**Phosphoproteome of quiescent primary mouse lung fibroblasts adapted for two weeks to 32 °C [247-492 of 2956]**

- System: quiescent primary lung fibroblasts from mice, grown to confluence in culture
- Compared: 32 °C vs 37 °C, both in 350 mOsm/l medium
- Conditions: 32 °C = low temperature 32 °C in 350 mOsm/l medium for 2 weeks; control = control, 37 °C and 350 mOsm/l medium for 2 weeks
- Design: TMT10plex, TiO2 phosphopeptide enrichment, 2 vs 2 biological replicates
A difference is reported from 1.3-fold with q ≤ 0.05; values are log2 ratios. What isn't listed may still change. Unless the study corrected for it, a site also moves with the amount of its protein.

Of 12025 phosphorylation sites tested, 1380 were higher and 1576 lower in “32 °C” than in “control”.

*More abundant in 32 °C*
Gene,Residue,Accession,Description,Log2 ratio,Same direction in
Tbc1d2b,S959,Q3U0J8,TBC1 domain family member 2B,+1.1,2/2
Nfx1,S147,B1AY10,Transcriptional repressor NF-X1,+1.1,2/2
Raly,S301,Q64012,RNA-binding protein Raly,+1.1,2/2
Clip1,S309,Q922J3,CAP-Gly domain-containing linker protein 1,+1.1,2/2
Smarca2,S1559,Q6DIC0,SWI/SNF-related matrix-associated actin-dependent regulator of chromatin subfamily A member 2,+1.1,2/2
Atrip,S97,Q8BMG1,ATR-interacting protein,+1.1,2/2
Afap1,S259,Q80YS6,Actin filament-associated protein 1,+1.1,2/2
Ulk1,S405,O70405,Serine/threonine-protein kinase ULK1,+1.1,2/2
Samd14,S288,Q8K070,Sterile alpha motif domain-containing protein 14,+1.1,2/2
Ankrd50,S1074,F7BE84,Ankyrin repeat domain 50,+1.1,2/2
Ssrp1,S668,Q08943,FACT complex subunit SSRP1,+1.1,2/2
Dclk1,S307,Q9JLM8,Serine/threonine-protein kinase DCLK1,+1.0,2/2
Tbx3,S407,P70324,T-box transcription factor TBX3,+1.0,2/2
Afap1,S343,Q80YS6,Actin filament-associated protein 1,+1.0,2/2
Gja1,S296 and/or S297,P23242,Gap junction alpha-1 protein,+1.0,2/2
Golm1,S213,Q91XA2,Golgi membrane protein 1,+1.0,2/2
Eif3c,S11,Q8R1B4,Eukaryotic translation initiation factor 3 subunit C,+1.0,2/2
Msrb3,S244,Q8BU85,"Methionine-R-sulfoxide reductase B3, mitochondrial",+1.0,2/2
Cluap1,S324,Q8R3P7,Clusterin-associated protein 1,+1.0,2/2
Thbs1,S93,P35441,Thrombospondin-1,+1.0,2/2
Abca7,S2125,Q91V24,ATP-binding cassette sub-family A member 7,+1.0,2/2
Rcor3,S212,Q6PGA0,REST corepressor 3,+1.0,2/2
Znf687,S1086,Q9D2D7,Zinc finger protein 687,+1.0,2/2
Afap1,S344,Q80YS6,Actin filament-associated protein 1,+1.0,2/2
Slc8a1,S282,P70414,Sodium/calcium exchanger 1,+1.0,2/2
Tprn,S457,A2AI08,Taperin,+1.0,2/2
Pcm1,S645,Q9R0L6,Pericentriolar material 1 protein,+1.0,2/2
Akap5,T220,D3YVF0,A-kinase anchor protein 5,+1.0,2/2
Gnptab,S1229,Q69ZN6,N-acetylglucosamine-1-phosphotransferase subunits alpha/beta,+1.0,2/2
Atxn3,S268,Q9CVD2,Ataxin-3,+1.0,2/2
Samd14,S151,Q8K070,Sterile alpha motif domain-containing protein 14,+1.0,2/2
Inf2,S1226,Q0GNC1,Inverted formin-2,+1.0,2/2
Ahnak,S5553,E9Q616,AHNAK nucleoprotein,+1.0,2/2
Lpin2,S187,Q99PI5,Phosphatidate phosphatase LPIN2,+1.0,2/2
Plekha4,S511,Q8VC98,Pleckstrin homology domain-containing family A member 4,+1.0,2/2
Tns1,S1062,E9Q0S6,Tensin-1,+1.0,2/2
Miga2,T206,Q8BK03,Mitoguardin 2,+1.0,2/2
Agap3,S573,Q8VHH5,"Arf-GAP with GTPase, ANK repeat and PH domain-containing protein 3",+1.0,2/2
Large1,S64,Q9Z1M7,Xylosyl- and glucuronyltransferase LARGE1,+1.0,2/2
Pdlim2,S134,Q8R1G6,PDZ and LIM domain protein 2,+1.0,2/2
Reps1,T538,O54916,RalBP1-associated Eps domain-containing protein 1,+1.0,2/2
Nucb1,S85,Q02819,Nucleobindin-1,+1.0,2/2
Trim24,S1026,Q64127,Transcription intermediary factor 1-alpha,+1.0,2/2
Limch1,T725,Q3UH68,LIM and calponin homology domains-containing protein 1,+1.0,2/2
Septin4,S68,P28661,Septin-4,+1.0,2/2
Map1a,S2637,Q9QYR6,Microtubule-associated protein 1A,+1.0,2/2
Dennd5a,T1079,Q6PAL8,DENN domain-containing protein 5A,+1.0,2/2
Smarca4,S1536 and/or S1541,Q3TKT4,Transcription activator BRG1,+1.0,2/2
Map7d1,S118,A2AJI0,MAP7 domain-containing protein 1,+1.0,2/2
Glce,S73,Q9EPS3,D-glucuronyl C5-epimerase,+1.0,2/2
Lsr,S455,Q99KG5,Lipolysis-stimulated lipoprotein receptor,+1.0,2/2
Miga2,S224,Q8BK03,Mitoguardin 2,+1.0,2/2
Tiam1,S358,Q60610,T-lymphoma invasion and metastasis-inducing protein 1,+1.0,2/2
Fam135a,S569,Q6NS59,Protein FAM135A,+1.0,2/2
Pdlim3,S89,O70209,PDZ and LIM domain protein 3,+1.0,2/2
Fdx1,S67,P46656,"Adrenodoxin, mitochondrial",+1.0,2/2
Rabgap1,S42,A2AWA9,Rab GTPase-activating protein 1,+1.0,2/2
Rtn1,S352,Q8K0T0,Reticulon,+1.0,2/2
Synpo,S833,Q8CC35,Synaptopodin,+1.0,2/2
Sirt6,S313,P59941,NAD-dependent protein deacylase sirtuin-6,+1.0,2/2
Ethe1,S14,Q9DCM0,"Persulfide dioxygenase ETHE1, mitochondrial",+1.0,2/2
Plekhh1,S739,Q80TI1,Pleckstrin homology domain-containing family H member 1,+1.0,2/2
Stx1b,S14,P61264,Syntaxin-1B,+1.0,2/2
Git1,S419,Q68FF6,ARF GTPase-activating protein GIT1,+1.0,2/2
Acbd5,S187 and/or S191,Q5XG73,Acyl-CoA-binding domain-containing protein 5,+1.0,2/2
Ncor2,S955,Q9WU42,Nuclear receptor corepressor 2,+0.9,2/2
Arid5a,S283,Q3U108,AT-rich interactive domain-containing protein 5A,+0.9,2/2
Maged2,S191,Q99PB4,Melanoma-associated antigen D1,+0.9,2/2
Arhgef26,S390,D3YYY8,Rho guanine nucleotide exchange factor 26,+0.9,2/2
Anks3,S373,Q9CZK6,Ankyrin repeat and SAM domain-containing protein 3,+0.9,2/2
Akap13,T941,E9Q394,A-kinase anchor protein 13,+0.9,2/2
Ppig,S252,A2AR02,Peptidyl-prolyl cis-trans isomerase G,+0.9,2/2
Mylk,S263,Q6PDN3,"Myosin light chain kinase, smooth muscle",+0.9,2/2
Clasp1,S559,Q80TV8,CLIP-associating protein 1,+0.9,2/2
Jak2,S523,Q62120,Tyrosine-protein kinase JAK2,+0.9,2/2
Pdlim2,S87,Q8R1G6,PDZ and LIM domain protein 2,+0.9,2/2
Slc45a4,T40,Q0P5V9,Solute carrier family 45 member 4,+0.9,2/2
Pdgfra,S1042 and/or S1045,P26618,Platelet-derived growth factor receptor alpha,+0.9,2/2
Git1,S605,Q68FF6,ARF GTPase-activating protein GIT1,+0.9,2/2
Palm,S112,Q9Z0P4,Paralemmin-1,+0.9,2/2
Septin4,S117,P28661,Septin-4,+0.9,2/2
Plcl1,T557,Q3USB7,Inactive phospholipase C-like protein 1,+0.9,2/2
Ehd2,S438,Q8BH64,EH domain-containing protein 2,+0.9,2/2
Nedd4l,S512,Q8CFI0,E3 ubiquitin-protein ligase NEDD4-like,+0.9,2/2
Mek4b,S410,Q8K4X6,Mitogen-activated protein kinase kinase kinase 4,+0.9,2/2
Zyx,S300,Q62523,Zyxin,+0.9,2/2
Uba1,S377,Q02053,Ubiquitin-like modifier-activating enzyme 1,+0.9,2/2
Zbtb7c,S537,Q8VCZ7,Zinc finger and BTB domain-containing protein 7C,+0.9,2/2
Leo1,S278,Q5XJE5,RNA polymerase-associated protein LEO1,+0.9,2/2
Rasgrf2,S805,P70392,Ras-specific guanine nucleotide-releasing factor 2,+0.9,2/2
Golim4,S328,Q8BXA1,Golgi integral membrane protein 4,+0.9,2/2
Hnrnpul1,S195,Q8VDM6,Heterogeneous nuclear ribonucleoprotein U-like protein 1,+0.9,2/2
Chd3,T1593 and/or S1601,E9Q614,Chromodomain helicase DNA binding protein 3,+0.9,2/2
Xrcc1,S460,Q60596,DNA repair protein XRCC1,+0.9,2/2
Ptpn12,S731,P35831,Tyrosine-protein phosphatase non-receptor type 12,+0.9,2/2
Atn1,S118,O35126,Atrophin-1,+0.9,2/2
Pcbp2,S184,Q61990,Poly(rC)-binding protein 2,+0.9,2/2
Antxr1,S360,Q9CZ52,Anthrax toxin receptor 1,+0.9,2/2
Bclaf1,S296,Q8K019,Bcl-2-associated transcription factor 1,+0.9,2/2
Ptpn13,S1647,Q64512,Tyrosine-protein phosphatase non-receptor type 13,+0.9,2/2
Numbl,S228,O08919,Numb-like protein,+0.9,2/2
Raly,T304,Q64012,RNA-binding protein Raly,+0.9,2/2
Afap1,S665,Q80YS6,Actin filament-associated protein 1,+0.9,2/2
Fam83h,S915,Q148V8,Protein FAM83H,+0.9,2/2
Cttnbp2nl,S488,Q99LJ0,CTTNBP2 N-terminal-like protein,+0.9,2/2
Ahnak,S5525,E9Q616,AHNAK nucleoprotein,+0.9,2/2
Fam83h,T873,Q148V8,Protein FAM83H,+0.9,2/2
Ptpn13,S1642,Q64512,Tyrosine-protein phosphatase non-receptor type 13,+0.9,2/2
Mkl2,S208,A3KMF2,MKL/myocardin-like protein 2,+0.9,2/2
Prlr,T160,Q08501,Prolactin receptor,+0.9,2/2
Plekhh2,S200,Q8C115,Pleckstrin homology domain-containing family H member 2,+0.9,2/2
Tns3,S946,Q5SSZ5,Tensin-3,+0.9,2/2
Hecw1,S68,Q8K4P8,E3 ubiquitin-protein ligase HECW1,+0.9,2/2
Shroom3,T434 and/or S443,Q9QXN0,Protein Shroom3,+0.9,2/2
Ctps1,S574,P70698,CTP synthase 1,+0.9,2/2
Naca,S1177,P70670,"Nascent polypeptide-associated complex subunit alpha, muscle-specific form",+0.9,2/2
Lox,S102,P28301,Protein-lysine 6-oxidase,+0.9,2/2
Tmsb4x,S8,P20065,Thymosin beta-4,+0.9,2/2
Pxn,S272,Q8VI36,Paxillin,+0.9,2/2
Pdlim2,S205,Q8R1G6,PDZ and LIM domain protein 2,+0.9,2/2
Cdc42bpb,S1692,Q7TT50,Non-specific serine/threonine protein kinase,+0.9,2/2
Tns1,T1482,E9Q0S6,Tensin-1,+0.9,2/2
Akap13,S583,E9Q394,A-kinase anchor protein 13,+0.9,2/2

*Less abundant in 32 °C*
Gene,Residue,Protein id,Name,Log2 ratio,Same direction in
8030462N17Rik,S145,Q0VAW6,Arkadia (RNF111) N-terminal like PKA signaling regulator 2N,-1.4,2/2
Aimp1,S138,P31230,Aminoacyl tRNA synthase complex-interacting multifunctional protein 1,-1.4,2/2
Ubtf,S484,P25976,Nucleolar transcription factor 1,-1.4,2/2
Plin1,S72,Q8CGN5,Perilipin-1,-1.4,2/2
Atxn2l,T684,Q7TQH0,Ataxin-2-like protein,-1.4,2/2
Clasp1,S594,Q80TV8,CLIP-associating protein 1,-1.4,2/2
Prpf38b,S487,Q80SY5,Pre-mRNA-splicing factor 38B,-1.4,2/2
Ssrp1,S659,Q08943,FACT complex subunit SSRP1,-1.4,2/2
Npm1,Y67,Q61937,Nucleophosmin,-1.4,2/2
Txnl4a,S132,P83877,Thioredoxin-like protein 4A,-1.4,2/2
Arln,S19,Q99M08,Sarcoplasmic/endoplasmic reticulum calcium ATPase regulator ARLN,-1.4,2/2
Hectd1,S357,Q69ZR2,E3 ubiquitin-protein ligase HECTD1,-1.4,2/2
Blvra,S229,Q9CY64,Biliverdin reductase A,-1.4,2/2
Mff,S131,Q6PCP5,Mitochondrial fission factor,-1.4,2/2
Flnc,S2234,Q8VHX6,Filamin-C,-1.4,2/2
Ahnak2,S228,F7DBB3,,-1.4,2/2
Fnbp4,S472,Q6ZQ03,Formin-binding protein 4,-1.4,2/2
Ncl,S616,P09405,Nucleolin,-1.4,2/2
Cbx4,T412,O55187,E3 SUMO-protein ligase CBX4,-1.4,2/2
Pacs1,S318,Q8K212,Phosphofurin acidic cluster sorting protein 1,-1.4,2/2
Npm1,T217,Q61937,Nucleophosmin,-1.4,2/2
Gga2,S414,Q6P5E6,ADP-ribosylation factor-binding protein GGA2,-1.4,2/2
Tubb2a,S172,Q7TMM9,Tubulin beta-2A chain,-1.4,2/2
Rps27,S78,Q6ZWU9,40S ribosomal protein S27,-1.4,2/2
Jund,S100,P15066,Transcription factor JunD,-1.4,2/2
Dnajc2,S47 and/or S49,P54103,DnaJ homolog subfamily C member 2,-1.4,2/2
Eif4b,T500,Q8BGD9,Eukaryotic translation initiation factor 4B,-1.4,2/2
Ctdspl2,S28,Q8BG15,CTD small phosphatase-like protein 2,-1.4,2/2
Ddx51,S79,Q6P9R1,ATP-dependent RNA helicase DDX51,-1.4,2/2
EG433182,S263,Q5FW97,Alpha-enolase,-1.3,2/2
Lgals1,S30,P16045,Galectin-1,-1.3,2/2
Ero1l,S106,Q4FK57,ERO1-like protein alpha,-1.3,2/2
Chmp2b,S187,Q8BJF9,Charged multivesicular body protein 2b,-1.3,2/2
Utp15,S522,Q8C7V3,U3 small nucleolar RNA-associated protein 15 homolog,-1.3,2/2
Hdgf,S107,P51859,Hepatoma-derived growth factor,-1.3,2/2
Atrx,S854,Q61687,Transcriptional regulator ATRX,-1.3,2/2
Rbbp6,S1501,P97868,E3 ubiquitin-protein ligase RBBP6,-1.3,2/2
Phf3,S660,B2RQG2,PHD finger protein 3,-1.3,2/2
Mdm2,S161 and/or T169,P23804,E3 ubiquitin-protein ligase Mdm2,-1.3,2/2
Marcks,S113,P26645,Myristoylated alanine-rich C-kinase substrate,-1.3,2/2
Sipa1l1,S1116,Q8C0T5,Signal-induced proliferation-associated 1-like protein 1,-1.3,2/2
Uba1,S835,Q02053,Ubiquitin-like modifier-activating enzyme 1,-1.3,2/2
Tcp11l2,S16,Q8K1H7,T-complex protein 11-like protein 2,-1.3,2/2
Fam114a2,S119,Q8VE88,Protein FAM114A2,-1.3,2/2
Sord,S169,Q64442,Sorbitol dehydrogenase,-1.3,2/2
Cbx3,S93,P23198,Chromobox protein homolog 3,-1.3,2/2
Eef2,S502,P58252,Elongation factor 2,-1.3,2/2
Bnip3l,S167,Q9Z2F7,BCL2/adenovirus E1B 19 kDa protein-interacting protein 3-like,-1.3,2/2
Col5a2,S1282,Q3U962,Collagen alpha-2(V) chain,-1.3,2/2
Sos1,S1147,Q62245,Son of sevenless homolog 1,-1.3,2/2
Marcksl1,S120,P28667,MARCKS-related protein,-1.3,2/2
Hnrnpa1,S22,P49312,Heterogeneous nuclear ribonucleoprotein A1,-1.3,2/2
Hspa4,T540,Q61316,Heat shock 70 kDa protein 4,-1.3,2/2
Cdk12,S292,Q14AX6,Cyclin-dependent kinase 12,-1.3,2/2
Srrm2,S231 and/or T233,Q8BTI8,Serine/arginine repetitive matrix protein 2,-1.3,2/2
Ifi204,S179,A0A1Z3MI45,Ifi204,-1.3,2/2
Faf1,T579,P54731,FAS-associated factor 1,-1.3,2/2
Utp14a,S531,Q640M1,U3 small nucleolar RNA-associated protein 14 homolog A,-1.3,2/2
Rpp30,S251,O88796,Ribonuclease P protein subunit p30,-1.3,2/2
Top2b,S1537,Q64511,DNA topoisomerase 2-beta,-1.3,2/2
Rprd2,S1117,Q6NXI6,Regulation of nuclear pre-mRNA domain-containing protein 2,-1.3,2/2
Ampd3,S87,O08739,AMP deaminase 3,-1.3,2/2
Dennd4c,S1274,A6H8H2,DENN domain-containing protein 4C,-1.3,2/2
Ptpra,S176 and/or S180,P18052,Receptor-type tyrosine-protein phosphatase,-1.3,2/2
Dapp1,S276,Q9QXT1,Dual adapter for phosphotyrosine and 3-phosphotyrosine and 3-phosphoinositide,-1.3,2/2
Serbp1,S243,Q9CY58,SERPINE1 mRNA-binding protein 1,-1.3,2/2
Fnbp1,T294,Q80TY0,Formin-binding protein 1,-1.3,2/2
Ptges3,S64,Q9R0Q7,Prostaglandin E synthase 3,-1.3,2/2
Snx12,S73,O70493,Sorting nexin-12,-1.3,2/2
Lmnb1,S394,P14733,Lamin-B1,-1.3,2/2
Pcnp,S147,Q6P8I4,PEST proteolytic signal-containing nuclear protein,-1.3,2/2
Slc27a2,Y181,O35488,Very long-chain acyl-CoA synthetase,-1.3,2/2
Eml1,S139,Q05BC3,Echinoderm microtubule-associated protein-like 1,-1.3,2/2
Wdr33,S999,Q8K4P0,pre-mRNA 3' end processing protein WDR33,-1.3,2/2
Osbp,S242,Q3B7Z2,Oxysterol-binding protein 1,-1.3,2/2
Hectd1,S1516,Q69ZR2,E3 ubiquitin-protein ligase HECTD1,-1.3,2/2
Rbm7,S203,Q9CQT2,RNA-binding protein 7,-1.3,2/2
Bod1l,S2888,E9Q6J5,Biorientation of chromosomes in cell division protein 1-like 1,-1.3,2/2
Anp32a,S77,O35381,Acidic leucine-rich nuclear phosphoprotein 32 family member A,-1.3,2/2
Zfp36,S52,P22893,Tristetraprolin,-1.3,2/2
Ppme1,S243,Q8BVQ5,Protein phosphatase methylesterase 1,-1.3,2/2
Srgap3,S858,Q812A2,SLIT-ROBO Rho GTPase-activating protein 3,-1.3,2/2
Osbp,S238,Q3B7Z2,Oxysterol-binding protein 1,-1.3,2/2
Rpl34,S12,Q9D1R9,Large ribosomal subunit protein eL34,-1.3,2/2
Map1b,S561,P14873,Microtubule-associated protein 1B,-1.3,2/2
Ppp6r3,T820,Q922D4,Serine/threonine-protein phosphatase 6 regulatory subunit 3,-1.3,2/2
Tax1bp3,S61,Q9DBG9,Tax1-binding protein 3,-1.3,2/2
Triobp,S245,Q99KW3,TRIO and F-actin-binding protein,-1.3,2/2
Vcl,S272,Q64727,Vinculin,-1.3,2/2
Phf8,S984,Q80TJ7,Histone lysine demethylase PHF8,-1.3,2/2
Map7d1,S313,A2AJI0,MAP7 domain-containing protein 1,-1.3,2/2
Tpr,T2135,F6ZDS4,Nucleoprotein TPR,-1.3,2/2
Ppp1r18,S224,Q8BQ30,Phostensin,-1.3,2/2
Fsd1,S486,Q7TPM6,Fibronectin type III and SPRY domain-containing protein 1,-1.2,2/2
Dpy19l1,S46,A6X919,Protein C-mannosyl-transferase DPY19L1,-1.2,2/2
Pvr,S384,Q91WP1,Cd155,-1.2,2/2
Hspb1,S86,P14602,Heat shock protein beta-1,-1.2,2/2
Sf3b2,T294,Q3UJB0,Splicing factor 3B subunit 2,-1.2,2/2
Zfp518b,T275,J3QPN0,Zinc finger protein 518B,-1.2,2/2
Dync1li1,S398,Q8R1Q8,Cytoplasmic dynein 1 light intermediate chain 1,-1.2,2/2
Palld,S744,Q9ET54,Palladin,-1.2,2/2
Slc39a10,S541,Q6P5F6,Zinc transporter ZIP10,-1.2,2/2
Flna,S20,Q8BTM8,Filamin-A,-1.2,2/2
Raph1,S861,F2Z3U3,Ras association (RalGDS/AF-6) and pleckstrin homology domains 1,-1.2,2/2
Cctq,S536,Q9WVS5,T-complex protein 1 subunit theta,-1.2,2/2
Pdap1,S178,Q3UHX2,28 kDa heat- and acid-stable phosphoprotein,-1.2,2/2
Slc2a1,T478,P17809,"Solute carrier family 2, facilitated glucose transporter member 1",-1.2,2/2
Pou2f1,S388,P25425,POU domain protein,-1.2,2/2
Surf2,S93,P09926,Surfeit locus protein 2,-1.2,2/2
Cdkn1a,S78,P39689,Cyclin-dependent kinase inhibitor 1,-1.2,2/2
Ccdc124,S136,Q9D8X2,Coiled-coil domain-containing protein 124,-1.2,2/2
Ptges3,S5,Q9R0Q7,Prostaglandin E synthase 3,-1.2,2/2
Hnrnpa0,S282,Q9CX86,Heterogeneous nuclear ribonucleoprotein A0,-1.2,2/2
Tinagl1,S303,Q99JR5,Tubulointerstitial nephritis antigen-like,-1.2,2/2
Lap3,S238,Q9CPY7,Cytosol aminopeptidase,-1.2,2/2
Cyb5b,T3,Q9CQX2,Cytochrome b5 type B,-1.2,2/2
Srrm2,S1718 and/or S1720,Q8BTI8,Serine/arginine repetitive matrix protein 2,-1.2,2/2
Hspb1,S15,P14602,Heat shock protein beta-1,-1.2,2/2
Pnn,S450,O35691,Pinin,-1.2,2/2
Rbm15,S51,Q0VBL3,RNA-binding protein 15,-1.2,2/2
Eif4b,S498,Q8BGD9,Eukaryotic translation initiation factor 4B,-1.2,2/2
Nfil3,S352,O08750,Nuclear factor interleukin-3-regulated protein,-1.2,2/2
Srsf7,S212,Q8BL97,Serine/arginine-rich splicing factor 7,-1.2,2/2